Large ribosomal subunit protein uL11 (rplK), Pseudomonas aeruginosa

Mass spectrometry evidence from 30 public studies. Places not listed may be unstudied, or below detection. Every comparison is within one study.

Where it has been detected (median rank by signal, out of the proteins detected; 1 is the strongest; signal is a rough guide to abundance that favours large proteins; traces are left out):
• intracellular in epithelial cells (Pseudomonas aeruginosa with Homo sapiens)	no. 57 of 4200 (1 study)
• cultured cells (Pseudomonas aeruginosa with Pseudomonas phage phiKZ)	no. 48 of 3000 (2 studies, 26 to 71)
• cultured cells (Pseudomonas aeruginosa with Pseudomonas phage WCHPA-P1)	no. 84 of 3400 (1 study)
• cultured cells	no. 93 of 2400 (21 studies, middle half 43 to 150)
• pellicle biofilm	no. 770 of 1800 (1 study)

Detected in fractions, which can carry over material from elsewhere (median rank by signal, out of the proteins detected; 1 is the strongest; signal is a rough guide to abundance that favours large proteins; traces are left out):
• cultured cells, membranes	no. 56 of 2000 (2 studies, 55 to 57)
• cultured cells, soluble fraction	no. 63 of 2200 (1 study)
• cultured cells, extracellular vesicles	no. 160 of 1500 (2 studies, 140 to 180)
• cultured cells, polyphosphate granule-enriched pellet	no. 140 of 720 (1 study)
• cultured cells, cell surface	no. 280 of 930 (1 study)

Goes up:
• Pseudomonas aeruginosa cultured in LB medium to early stationary phase | oxaborole-resistant mutant 10 vs wild type | 1.6× (n=4)
• Pseudomonas aeruginosa UCBPP-PA14 cells in MOPS minimal medium | nutrient-replete growth vs 48 h nitrogen starvation | 4× (n=4)
• Pseudomonas aeruginosa PAO1 cells | 10 µM D3 vs DMSO | 1.7× (n=4)

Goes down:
• Pseudomonas aeruginosa PA14 cultures | SsoPox W263I lactonase vs inactive SsoPox 5A8 | 2.1× (n=4)
• Pseudomonas aeruginosa PA14 cultures | SsoPox W263I plus GcL lactonases vs inactive SsoPox 5A8 | 1.6× (n=4)
• Pseudomonas aeruginosa PA14 liquid cultures | 6 h vs 1 h of growth | 2.6× (n=4)
• Pseudomonas aeruginosa PA14 liquid cultures | 10 h vs 1 h of growth | 2.8× (n=4)